== PF3D7_0212100 Transcription factor with AP2 domain(S) in Plasmodium falciparum ==

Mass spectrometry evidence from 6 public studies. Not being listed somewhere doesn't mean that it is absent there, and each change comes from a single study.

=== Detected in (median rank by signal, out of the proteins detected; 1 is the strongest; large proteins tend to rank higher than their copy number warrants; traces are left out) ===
- cultured cells (Plasmodium falciparum with Homo sapiens) | rank 1000 of 2500 (1 study)
- gametocytes | rank 1600 of 4300 (1 study)
- cultured cells | rank 1900 of 3800 (2 studies, 1600 to 2300)
- asexual blood stage (Plasmodium falciparum with Homo sapiens) | rank 2500 of 5900 (1 study)

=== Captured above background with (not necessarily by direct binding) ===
- PHD2-GFP pull-down vs control beads, in GFP-trap pull-downs from nuclear extract of mixed-stage asexual Plasmodium falciparum 3D7 parasites: 10-fold (n=4)
- BDP1-GFP pull-down vs control beads, in GFP-trap pull-downs from nuclear extract of mixed-stage asexual Plasmodium falciparum 3D7 parasites: 4.9-fold (n=4)
- TAF1/BDP5-GFP pull-down vs control beads, in GFP-trap pull-downs from nuclear extract of mixed-stage asexual Plasmodium falciparum 3D7 parasites: 2.8-fold (n=4)
- PF3D7_0306100-GFP pull-down vs control beads, in GFP-trap pull-downs from nuclear extract of mixed-stage asexual Plasmodium falciparum 3D7 parasites: 7-fold (n=4)
- PF3D7_1225200-GFP pull-down vs control beads, in GFP-trap pull-downs from nuclear extract of mixed-stage asexual Plasmodium falciparum 3D7 parasites: 8-fold (n=4)
- PhIL1-BirA-GFP with biotin vs wild-type 3D7 with biotin, in streptavidin pull-downs from Plasmodium falciparum PfPhIL1-BirA-GFP blood-stage parasites vs streptavidin pull-downs from Plasmodium falciparum 3D7 blood-stage parasites: 2.5-fold (n=2)